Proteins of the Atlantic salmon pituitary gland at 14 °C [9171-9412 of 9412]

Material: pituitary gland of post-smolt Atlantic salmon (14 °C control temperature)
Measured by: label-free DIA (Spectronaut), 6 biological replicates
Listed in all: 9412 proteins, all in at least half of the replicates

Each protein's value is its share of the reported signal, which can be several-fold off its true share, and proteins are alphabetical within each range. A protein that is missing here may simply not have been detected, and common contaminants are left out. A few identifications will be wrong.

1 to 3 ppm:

| Gene | Description |
| --- | --- |
| apc | Adenomatous polyposis coli protein isoform X1 |
| atat1 | Alpha-tubulin N-acetyltransferase 1 |
| cssa04h5orf24 | UPF0461 protein C5orf24 homolog isoform X1 |
| hnrnpul1 | Heterogeneous nuclear ribonucleoprotein U-like protein 1 |
| inadl | InaD-like protein isoform X1 |
| LOC100136496 | Optineurin |
| LOC106561013 | Non-muscle caldesmon-like isoform X1 |
| LOC106563159 | Splicing factor, suppressor of white-apricot homolog isoform X1 |
| LOC106563574 | APC membrane recruitment protein 2-like |
| LOC106564359 | Myopalladin-like |
| LOC106565901 | Rho guanine nucleotide exchange factor 10-like protein isoform X1 |
| LOC106569376 | Peroxisomal biogenesis factor 19 |
| LOC106569477 | Leucine-rich repeat-containing protein 16B-like isoform X1 |
| LOC106569683 | Mitochondrial coenzyme A transporter SLC25A42 |
| LOC106570369 | Protein GPR107-like |
| LOC106572259 | Protein bassoon-like isoform X1 |
| LOC106575118 | Myosin-11-like |
| LOC106575466 | TRAF2 and NCK-interacting protein kinase-like |
| LOC106576357 | Zinc finger protein 629-like isoform X1 |
| LOC106578149 | Dysferlin-like isoform X1 |
| LOC106578893 | Transmembrane protein 94 isoform X1 |
| LOC106579186 | Myosin phosphatase Rho-interacting protein-like |
| LOC106581700 | Inactive dipeptidyl peptidase 10-like isoform X1 |
| LOC106582976 | DNA helicase |
| LOC106583316 | Sodium/potassium-transporting ATPase subunit alpha |
| LOC106583647 | Ral GTPase-activating protein subunit beta-like isoform X1 |
| LOC106584443 | CUGBP Elav-like family member 5 isoform X1 |
| LOC106585243 | non-specific serine/threonine protein kinase |
| LOC106585953 | WD repeat and FYVE domain-containing protein 3-like |
| LOC106586448 | Microtubule-associated protein |
| LOC106586904 | FTS and Hook-interacting protein homolog |
| LOC106587603 | Protein unc-13 homolog C-like |
| LOC106588839 | Collagen alpha-1(XVI) chain-like isoform X1 |
| LOC106588856 | Non-syndromic hearing impairment protein 5-like isoform X1 |
| LOC106590445 | Wiskott-Aldrich syndrome protein family member |
| LOC106591049 | Phosphatidylinositol 3,4,5-trisphosphate 5-phosphatase 2A-like |
| LOC106591821 | Heterogeneous nuclear ribonucleoprotein U-like protein 1 |
| LOC106596234 | Endonuclease domain-containing 1 protein-like |
| LOC106600054 | Glutamate decarboxylase 1-like isoform X1 |
| LOC106602196 | Interferon regulatory factor 2-binding protein-like |
| LOC106603637 | otoferlin-like |
| LOC106604453 | Protein diaphanous homolog 2-like |
| LOC106604630 | Complexin-1-like |
| LOC106605105 | Cytochrome P450 4B1-like isoform X1 |
| LOC106605838 | Leucine-rich repeat-containing protein 73-like isoform X1 |
| LOC106607247 | Rho GTPase-activating protein 23-like isoform X1 |
| LOC106609977 | F-box only protein 41-like isoform X1 |
| LOC106610597 | WD repeat-containing protein 43-like |
| LOC106611118 | Syntaxin-binding protein 6-like isoform X1 |
| LOC106611262 | Nesprin-3-like |
| LOC106613964 | Presqualene diphosphate phosphatase-like isoform X1 |
| mgarp | Protein MGARP isoform X1 |
| mrpl10 | 39S ribosomal protein L10, mitochondrial |
| pitpnm3 | Membrane-associated phosphatidylinositol transfer protein 3 |
| plekha1 | Pleckstrin homology domain-containing family A member 1 isoform X1 |
| stim1 | Stromal interaction molecule 1 isoform X1 |
| tbkbp1 | TANK-binding kinase 1-binding protein 1 |
| timm9 | Mitochondrial import inner membrane translocase subunit |

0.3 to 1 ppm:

| Symbol | Protein name |
| --- | --- |
| adck2 | Uncharacterized aarF domain-containing protein kinase 2 |
| ahctf1 | Protein ELYS |
| alkbh6 | Alpha-ketoglutarate-dependent dioxygenase alkB homolog 6 isoform X1 |
| atl1 | Atlastin-1 |
| ccdc127 | Coiled-coil domain-containing protein 127 |
| cttnbp2 | Cortactin-binding protein 2 |
| cyth3 | Cytohesin-3 |
| dbnd1 | Dysbindin domain-containing protein 1 isoform X1 |
| FBLI1 | Filamin-binding LIM protein 1 |
| fbxo21 | F-box only protein 21 isoform X1 |
| gpam | Glycerol-3-phosphate acyltransferase 1, mitochondrial |
| gpm6b | Neuronal membrane glycoprotein M6-b isoform X1 |
| lmtk3 | Serine/threonine-protein kinase LMTK3 isoform X1 |
| LOC100286414 | Fibromodulin |
| LOC100380679 | Calcineurin subunit B type 1 |
| LOC106560312 | AP2-interacting clathrin-endocytosis protein-like isoform X1 |
| LOC106560442 | Protein FAM102B-like isoform X1 |
| LOC106561887 | Protein FAM184A-like isoform X1 |
| LOC106562384 | adenylate cyclase |
| LOC106562909 | 28S ribosomal protein S24, mitochondrial-like |
| LOC106563676 | NHS-like protein 2 isoform X1 |
| LOC106563852 | Protein furry homolog |
| LOC106564685 | Myosin-9-like isoform X1 |
| LOC106564954 | SWI/SNF-related matrix-associated actin-dependent regulator of chromatin subfamily E member 1-like isoform X1 |
| LOC106565072 | Vesicle-associated membrane protein-associated protein B-like isoform X1 |
| LOC106565248 | Copine-9-like isoform X1 |
| LOC106565371 | CUGBP Elav-like family member 4 isoform X1 |
| LOC106565696 | Rab11 family-interacting protein 5-like isoform X1 |
| LOC106566344 | Interleukin-1 receptor-associated kinase 1-like isoform X1 |
| LOC106566538 | Cyclin-dependent kinase 16-like |
| LOC106566637 | Proline-rich transmembrane protein 3-like isoform X1 |
| LOC106566686 | 5'-(N(7)-methylguanosine 5'-triphospho)-[mRNA] hydrolase |
| LOC106567114 | Nuclear factor of activated T-cells, cytoplasmic 2-like isoform X1 |
| LOC106567217 | Nucleolar protein 4-like |
| LOC106567246 | NMDA receptor synaptonuclear signaling and neuronal migration factor-like |
| LOC106567797 | Rho guanine nucleotide exchange factor 9 |
| LOC106568697 | Abl interactor 1-like isoform X1 |
| LOC106568702 | Sodium/potassium-transporting ATPase subunit beta |
| LOC106569583 | Cell adhesion molecule 3-like isoform X1 |
| LOC106569797 | Sodium channel protein |
| LOC106569978 | [tau protein] kinase |
| LOC106570325 | Uncharacterized protein LOC106570325 |
| LOC106570657 | E3 ubiquitin-protein ligase PPP1R11 |
| LOC106570681 | Gamma-aminobutyric acid type B receptor subunit 1-like |
| LOC106570710 | Hippocalcin-like protein 1 |
| LOC106570897 | methenyltetrahydrofolate cyclohydrolase |
| LOC106570968 | PH-interacting protein-like |
| LOC106572161 | Kazrin-like isoform X1 |
| LOC106572256 | Protein SOGA1-like isoform X1 |
| LOC106572434 | IQ motif and SEC7 domain-containing protein 2-like |
| LOC106572548 | Membrane-associated guanylate kinase, WW and PDZ domain-containing protein 3-like isoform X1 |
| LOC106572662 | Low-density lipoprotein receptor-related protein 1-like |
| LOC106572931 | DEP domain-containing mTOR-interacting protein-like |
| LOC106573628 | Tyrosine-protein kinase receptor |
| LOC106574661 | Coagulation factor VII-like |
| LOC106575142 | Ras-associated and pleckstrin homology domains-containing protein 1-like |
| LOC106577390 | Phospholysine phosphohistidine inorganic pyrophosphate phosphatase-like isoform X1 |
| LOC106577522 | Echinoderm microtubule-associated protein-like 3 isoform X1 |
| LOC106577616 | Kv channel-interacting protein 4-like isoform X1 |
| LOC106578987 | Wings apart-like protein homolog |
| LOC106579115 | Protein spire homolog 1-like isoform X1 |
| LOC106579122 | Protein FAM171A2-like |
| LOC106579201 | Pentraxin family member |
| LOC106580127 | Disabled homolog 2-interacting protein-like isoform X1 |
| LOC106580186 | Ataxin-2-like isoform X1 |
| LOC106580513 | Tetraspanin-15-like isoform X1 |
| LOC106580809 | Neuromodulin |
| LOC106580942 | Schwannomin-interacting protein 1 isoform X1 |
| LOC106581170 | Reticulon-4 receptor-like 1 |
| LOC106581857 | Uncharacterized protein LOC106581857 isoform X1 |
| LOC106582678 | Vesicular inhibitory amino acid transporter-like |
| LOC106582707 | Metabotropic glutamate receptor 4-like isoform X1 |
| LOC106584502 | Protein phosphatase 1H-like |
| LOC106584977 | EMI domain-containing protein 1-like isoform X1 |
| LOC106585555 | Glial fibrillary acidic protein-like |
| LOC106585566 | Neurofilament light polypeptide-like isoform X1 |
| LOC106589319 | SRC kinase signaling inhibitor 1-like isoform X1 |
| LOC106589346 | Stress-activated protein kinase JNK |
| LOC106590427 | Dipeptidyl aminopeptidase-like protein 6 isoform X1 |
| LOC106590586 | Uncharacterized protein LOC106590586 |
| LOC106591124 | Histone deacetylase 4-like isoform X1 |
| LOC106591916 | SH3 and multiple ankyrin repeat domains protein 3-like |
| LOC106592004 | UPF0390 protein zgc136864-like |
| LOC106592202 | Early growth response protein 2b-like |
| LOC106595030 | Zinc finger protein 239-like |
| LOC106598981 | Huntingtin-like |
| LOC106599140 | Holocytochrome c-type synthase |
| LOC106600486 | Leucine-rich repeat and immunoglobulin-like domain-containing nogo receptor-interacting protein 2 |
| LOC106600788 | Rho GTPase-activating protein 23-like isoform X1 |
| LOC106602375 | WD repeat-containing protein 17-like |
| LOC106602388 | Polypeptide N-acetylgalactosaminyltransferase |
| LOC106602765 | F-box only protein 41-like |
| LOC106602883 | Ubiquitin-associated and SH3 domain-containing protein B-like isoform X1 |
| LOC106602935 | calcium/calmodulin-dependent protein kinase |
| LOC106603563 | Nuclear pore complex protein Nup98-Nup96 |
| LOC106604379 | Retinoic acid receptor responder protein 3-like |
| LOC106604779 | Solute carrier family 25 member 51-like |
| LOC106606332 | Vesicular glutamate transporter 1-like |
| LOC106607303 | Transcription factor COE3-like isoform X1 |
| LOC106607641 | C-1-tetrahydrofolate synthase, cytoplasmic |
| LOC106607726 | NADH dehydrogenase [ubiquinone] 1 alpha subcomplex assembly factor 4 |
| LOC106607750 | Protein-L-isoaspartate(D-aspartate) O-methyltransferase isoform X1 |
| LOC106608066 | Phosphoinositide phospholipase C |
| LOC106608140 | MAM domain-containing glycosylphosphatidylinositol anchor protein 2-like isoform X1 |
| LOC106608213 | Gephyrin-like isoform X1 |
| LOC106608688 | Neurexin-1-like isoform X1 |
| LOC106608773 | Segment polarity protein dishevelled homolog DVL-2-like |
| LOC106609255 | Synapsin-3-like |
| LOC106609498 | Pleiotrophin-like |
| LOC106609911 | Pleiotropic regulator 1-like |
| LOC106610511 | Neurabin-2-like |
| LOC106610674 | Lysine-specific histone demethylase |
| LOC106610951 | Neuroblast differentiation-associated protein AHNAK-like isoform X1 |
| LOC106611248 | Mitogen-activated protein kinase kinase kinase 4-like isoform X1 |
| LOC106611828 | Protocadherin alpha-C2-like |
| LOC106612075 | ATP-binding cassette sub-family A member 5-like isoform X1 |
| LOC106612208 | FERM and PDZ domain-containing protein 3-like isoform X1 |
| LOC106612604 | Sodium/calcium exchanger 2-like |
| LOC106613459 | Uncharacterized protein LOC106613459 |
| LOC106613666 | Unconventional myosin-IXb-like isoform X1 |
| LOC106613770 | Protein unc-13 homolog A-like |
| LOC106613772 | Transcription factor E2-alpha-like isoform X1 |
| lrrc4c | Leucine-rich repeat-containing protein 4C |
| mxra7 | Matrix-remodeling-associated protein 7 isoform X1 |
| ncor2 | Nuclear receptor corepressor 2 isoform X1 |
| ndufa8 | NADH dehydrogenase [ubiquinone] 1 alpha subcomplex subunit 8 |
| nhsl1 | NHS-like protein 1 isoform X1 |
| panx1 | Pannexin |
| ppp1r13b | Apoptosis-stimulating of p53 protein 1 isoform X1 |
| PRVT | Parvalbumin |
| ralyl | RNA-binding Raly-like protein isoform X1 |
| RB24B | RNA-binding protein 24-B |
| RM15 | 39S ribosomal protein L15, mitochondrial |
| RPP40 | Ribonuclease P protein subunit p40 |
| scn4b | Sodium channel subunit beta-4 isoform X1 |
| SFXN4 | Sideroflexin-4 |
| syngr3 | Synaptogyrin |
| syt12 | Synaptotagmin-12 |
| tarbp1 | Probable methyltransferase TARBP1 |
| tbc1d19 | TBC1 domain family member 19 |

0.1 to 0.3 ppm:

| Gene | Description |
| --- | --- |
| acbd5 | Acyl-CoA-binding domain-containing protein 5 |
| LOC106562562 | Uncharacterized protein KIAA0895-like |
| LOC106565629 | Cyclin-dependent kinase 18-like isoform X1 |
| LOC106565872 | Membrane-associated guanylate kinase, WW and PDZ domain-containing protein 3-like isoform X1 |
| LOC106566859 | receptor protein-tyrosine kinase |
| LOC106567221 | Translation initiation factor IF-2-like |
| LOC106567546 | CXADR-like membrane protein isoform X1 |
| LOC106572946 | IQ motif and SEC7 domain-containing protein 2-like |
| LOC106572951 | ATP-binding cassette sub-family D member 1-like |
| LOC106578757 | Zinc finger MIZ domain-containing protein 1-like |
| LOC106579682 | Solute carrier family 12 member 7-like |
| LOC106582256 | Traf2 and NCK-interacting protein kinase-like isoform X1 |
| LOC106582900 | Rho GTPase-activating protein 39-like isoform X1 |
| LOC106584731 | Amyloid beta A4 precursor protein-binding family A member 1-like |
| LOC106585706 | Annexin |
| LOC106588237 | Sodium channel subunit beta-1-like |
| LOC106588927 | Cytoplasmic dynein 1 intermediate chain 1-like |
| LOC106592162 | Tyrosine-protein kinase receptor |
| LOC106594938 | NUAK family SNF1-like kinase 1 |
| LOC106595727 | Serine/threonine-protein kinase WNK1-like |
| LOC106601418 | Butyrophilin subfamily 1 member A1-like isoform X1 |
| LOC106606899 | TBC1 domain family member 10B-like |
| LOC106610839 | Ryanodine receptor 3-like isoform X1 |
| LOC106611235 | Complement component C1q receptor-like |
| prkaa1 | Acetyl-CoA carboxylase kinase |

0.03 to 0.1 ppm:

| Gene name | Name |
| --- | --- |
| LOC106576628 | Serine/threonine-protein kinase WNK4-like |
| LOC106577049 | Serine protease HTRA1A-like |
| LOC106577658 | Neuralized-like protein 4 isoform X1 |
| LOC106580078 | Kinesin-like protein KIF24 |
| LOC106582316 | Serine/threonine-protein phosphatase 6 regulatory ankyrin repeat subunit B-like isoform X1 |
| LOC106592186 | Protein unc-13 homolog C-like |
| LOC106594001 | Zinc finger protein 883-like isoform X2 |
| LOC106604473 | Rab11 family-interacting protein 5-like isoform X1 |
| LOC106605321 | Hyaluronan and proteoglycan link protein 2-like |
| prex2 | Phosphatidylinositol 3,4,5-trisphosphate-dependent Rac exchanger 2 protein |

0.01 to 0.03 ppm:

| Gene name | Name |
| --- | --- |
| LOC106561623 | MAP7 domain-containing protein 2-like |
| LOC106570105 | Ephrin-A1-like |
| LOC106573918 | Interferon-induced protein 44-like isoform X1 |
| LOC106577628 | Thyroid receptor-interacting protein 6-like |
| LOC106591405 | Ryanodine receptor 2-like |
| LOC106609052 | Diacylglycerol kinase |

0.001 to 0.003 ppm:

| Gene | Name |
| --- | --- |
| LOC106609540 | Ankyrin repeat and sterile alpha motif domain-containing protein 1B-like |

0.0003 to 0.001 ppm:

| Gene | Protein name |
| --- | --- |
| LOC106567001 | Sodium channel protein |
| LOC106602550 | Uncharacterized protein isoform X1 |